# Gasterosteus aculeatus G3NH26 (Malate dehydrogenase)

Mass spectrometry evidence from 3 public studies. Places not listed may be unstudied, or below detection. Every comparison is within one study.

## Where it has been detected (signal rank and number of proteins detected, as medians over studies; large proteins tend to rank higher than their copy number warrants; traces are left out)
- gill  no. 33 of 1200 (1 study)
- liver  no. 71 of 710 (1 study)
- body cavity fluid  no. 76 of 150 (1 study)